Selenoprotein F (Selenof) in Rattus norvegicus

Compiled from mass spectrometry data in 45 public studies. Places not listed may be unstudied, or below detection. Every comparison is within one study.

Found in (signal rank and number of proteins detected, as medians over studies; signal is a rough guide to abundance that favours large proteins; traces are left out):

bone marrow mesenchymal stromal cells — no. 1100 of 7300 (1 study)
INS-1E cells — no. 1500 of 10000 (1 study)
cardiac fibroblasts — no. 1200 of 2800 (1 study)
cardiomyocytes — no. 1200 of 3000 (1 study)
liver — no. 1500 of 3700 (7 studies, 1200 to 2600)
primary hepatocytes — no. 1300 of 2200 (1 study)
cortical neurons — no. 2000 of 4700 (1 study)
INS-1 cells — no. 2000 of 4600 (1 study)
INS-1 832/13 cells — no. 1900 of 3200 (1 study)
atrial cardiomyocytes — no. 2300 of 4400 (1 study)
glomerulus — no. 2900 of 6200 (1 study)
astrocytes — no. 2300 of 3700 (1 study)
testis — no. 2500 of 4200 (2 studies, 1800 to 3200)
kidney tubules — no. 3000 of 5900 (1 study)
heart — no. 3100 of 6400 (3 studies, 2200 to 4200)
submandibular gland — no. 2700 of 4700 (1 study)
PC12 cells — no. 2500 of 3900 (1 study)
cerebral cortex — no. 2600 of 3900 (1 study)
spinal cord — no. 3000 of 5500 (2 studies, 2700 to 3400)
R28 cells — no. 2700 of 4200 (1 study)
hippocampus — no. 3400 of 6400 (4 studies, 2200 to 5000)
cerebellar white matter — no. 3000 of 4900 (1 study)
cerebellum molecular layer — no. 3100 of 5100 (1 study)
neurointermediate lobe of pituitary — no. 4100 of 7400 (2 studies, 3500 to 4600)
lung — no. 4300 of 7600 (2 studies, 3300 to 5200)
NR8383 cells — no. 3800 of 6000 (1 study)
cultured neuronal cells — no. 4000 of 6300 (1 study)
primitive heart tube — no. 4500 of 7100 (1 study)
heart primordium — no. 4600 of 7200 (1 study)
frontal cortex — no. 4600 of 6700 (1 study)

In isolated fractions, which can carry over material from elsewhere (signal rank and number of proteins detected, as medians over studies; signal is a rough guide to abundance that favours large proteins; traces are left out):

liver, microsomes — no. 700 of 5400 (1 study)
INS-1E cells, membranes — no. 980 of 9300 (1 study)
INS-1E cells, nucleus — no. 2500 of 9300 (1 study)

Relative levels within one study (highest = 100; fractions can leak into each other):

microvascular fragment spheroids 100, angiotumoroids 58, tumor cell spheroids 44
fractions of INS-1E cells: membranes 100, whole 61, nucleus 32, cytoplasm 4

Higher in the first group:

MCAO with 7 days reperfusion vs sham [right cerebral cortex of adult rats]: 2× (n=4)
doxorubicin vs saline [hearts of young Sprague-Dawley rats, males and females pooled]: 1.6× (n=6)
Torin1 vs untreated, Fam134a knockout [rat RCS chondrosarcoma cells]: 1.5× (n=4)

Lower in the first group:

angiotumoroid (tumor cells plus microvascular fragments) vs microvascular fragment spheroid [angiotumoroids of primary rat breast tumor cells co-cultured with adipose-derived microvascular fragments in low-attachment culture vs spheroids of rat adipose-derived microvascular fragments grown in low-attachment culture]: 1.7× (n=4)
thapsigargin 200 nM (16 h) vs untreated [rat INS-1E insulinoma cells]: 2.1× (n=2)
thapsigargin 200 nM (24 h) vs untreated [rat INS-1E insulinoma cells]: 2.1× (n=2)
3 days of differentiation vs undifferentiated myoblasts [membrane-enriched fraction of rat L6 myoblast cell line differentiated into myotubes]: 1.4× (n=3)
7-day myotubes vs undifferentiated myoblasts [membrane-enriched fraction of rat L6 myoblast cell line differentiated into myotubes]: 1.7× (n=3)

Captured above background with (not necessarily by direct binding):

UV crosslinking vs no UV, after pacSph labelling [streptavidin pull-downs of pacSph-labelled sphingolipid-protein complexes from Sgpl1-knockout rat Ins1E cells]: 3.5× (n=4, technical repeats)

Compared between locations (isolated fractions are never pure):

cytoplasm vs total lysate [Rattus norvegicus INS-1E cells]: 21× lower (n=3)
nucleus vs total lysate [Rattus norvegicus INS-1E cells]: 2× lower (n=3)